**Dgkq – Diacylglycerol kinase theta in Mus musculus [Q6P5E8]**

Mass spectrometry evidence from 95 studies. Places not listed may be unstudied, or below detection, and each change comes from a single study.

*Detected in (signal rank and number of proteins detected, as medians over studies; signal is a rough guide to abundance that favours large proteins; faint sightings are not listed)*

  midbrain; #1200 of 5100 (1 study)
  primary neurons; #2100 of 9200 (1 study)
  thalamus; #2100 of 8800 (1 study)
  hypothalamus; #2200 of 6300 (5 studies, 180 to 3000)
  brainstem; #1900 of 5000 (2 studies, 1600 to 2200)
  nucleus accumbens; #2100 of 5400 (1 study)
  cerebral cortex; #2400 of 6900 (6 studies, 1700 to 4500)
  brain; #2400 of 6000 (25 studies, middle half 2200 to 3000)
  prefrontal cortex; #2600 of 6200 (3 studies, 2600 to 2800)
  hippocampus; #2500 of 5200 (21 studies, middle half 2000 to 3500)
  striatum; #2900 of 5700 (5 studies, 1400 to 3400)
  hippocampal neurons; #3400 of 8000 (1 study)
  cortical neurons; #3600 of 8600 (1 study)
  kidney; #4200 of 11000 (1 study)
  cerebellum; #3400 of 6900 (3 studies, 3400 to 4300)
  olfactory bulb; #2500 of 3600 (1 study)
  dentate gyrus; #3100 of 4700 (1 study)
  podocytes; #3900 of 7400 (1 study)
  small intestine; #3900 of 6000 (2 studies, 3300 to 4400)
  retina; #4500 of 7300 (1 study)
  liver; #4900 of 8600 (3 studies, 3600 to 5400)
  kidney tubules; #4600 of 6600 (1 study)
  colon epithelial cells; #5000 of 7700 (1 study)

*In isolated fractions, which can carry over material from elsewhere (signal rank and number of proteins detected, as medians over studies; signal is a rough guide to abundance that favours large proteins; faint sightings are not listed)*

  cerebral cortex, synaptoneurosomes; #2000 of 8600 (1 study)
  hippocampus, cytosol; #2100 of 7800 (1 study)

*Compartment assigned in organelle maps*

  cytoplasm; liver

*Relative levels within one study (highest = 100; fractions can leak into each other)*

  brain 100, kidney 50, liver 36
  brain 100, small intestine 37, kidney 24, large intestine 19, down to gonadal adipose tissue 8
  dorsal spinal cord 100, paw skin 27, dorsal root ganglion 22, sciatic nerve 20

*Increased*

  splenic follicular B cells from mice, sorted and activated in culture with anti-IgM and IL-4 for 24 h; Myc knockout vs control: 1.5× (n=3)
  FACS-sorted blood progenitor cells from mice; GATA-2 -77 enhancer mutant vs wild type: 2.7× (n=3)
  brain of C57BL/6J mice; 4 weeks vs 1 week of age: 3× (n=9)
  mouse EPP2 pancreatic cancer cells with doxycycline-induced Cas9; 50 nM rapamycin (40 h) vs DMSO in Elp3 knockout cells: 1.7× (n=5)
  kidney of C57BL/6J mice; 4 weeks vs 1 week of age: 2.3× (n=10)
  subcutaneous white adipose tissue of male C57BL/6J mice; cold (5 °C) vs thermoneutral (30 °C), 3 weeks: 2.2× (n=5)

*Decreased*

  EpCAM+ colonic epithelial cells sorted from distal colon of C57BL/6 mice; wild-type C. rodentium-attached cells (6 dpi) vs uninfected: 3.3× (n=3)
  EpCAM+ colonic epithelial cells sorted from distal colon of C57BL/6 mice; CRM12 C. rodentium-attached cells (6 dpi) vs uninfected: 2.8× (n=3)
  intestinal epithelial cells isolated from the colon of mice; wild-type Citrobacter rodentium infection vs uninfected: 1.4× (n=2)

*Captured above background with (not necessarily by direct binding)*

  streptavidin pull-downs from striatum of adult mice with APEX2 expressed in dopaminergic neurons; APEX2 labeling vs APEX2-negative control: quantified only in Str APEX2 (n=4)
  streptavidin pull-downs from ventral midbrain of adult mice with APEX2 expressed in dopaminergic neurons; APEX2 labeling vs APEX2-negative control: quantified only in VM APEX2 (n=4)

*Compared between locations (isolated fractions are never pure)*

  Mus musculus; dorsal spinal cord vs dorsal root ganglia: 4.6× higher (n=6)
  Mus musculus; kidney vs brain: 2× lower (n=2)
  Mus musculus; liver vs brain: 2.8× lower (n=2)

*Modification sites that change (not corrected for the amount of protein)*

  S17 phosphorylation (Q6P5E8): ULK1/ULK2 double knockout mouse embryonic fibroblasts; HBSS starvation (1 h) vs fed DMEM, in ULK1-re-expressing cells: 1.5× higher (n=5)
  S17 phosphorylation (Q6P5E8): quiescent primary lung fibroblasts from mice, grown to confluence in culture; 32 °C vs 37 °C, both in 350 mOsm/l medium: 1.4× higher (n=2)
  S22 phosphorylation (Q6P5E8): ULK1/ULK2 double knockout mouse embryonic fibroblasts; HBSS starvation (1 h) vs fed DMEM, in ULK1-re-expressing cells: 1.5× higher (n=5)
  S22 and/or S26 phosphorylation (Q6P5E8): mouse 3T3-L1 adipocytes differentiated in culture; dexamethasone vs untreated, both insulin-stimulated: 1.5× lower (n=4)
  S22 and/or S26 phosphorylation (Q6P5E8): mouse 3T3-L1 adipocytes differentiated in culture; dexamethasone vs untreated, both unstimulated: 2× lower (n=4)
  S22 and/or S26 phosphorylation (Q6P5E8): mouse Ba/F3 pro-B cells expressing JAK2; ruxolitinib and EPO vs EPO alone, wild-type JAK2: 2.1× higher (n=4)
  S22 and/or S26 phosphorylation (Q6P5E8): quiescent primary lung fibroblasts from mice, grown to confluence in culture; 32 °C vs 37 °C, both in 350 mOsm/l medium: 1.3× higher (n=2)
  S26 phosphorylation (Q6P5E8): ULK1/ULK2 double knockout mouse embryonic fibroblasts; HBSS starvation (1 h) vs fed DMEM, in ULK1-re-expressing cells: 1.6× higher (n=5)
  S26 phosphorylation (Q6P5E8): liver of mice; long-acting glucagon analogue vs vehicle, chow diet: 2.7× lower (n=4)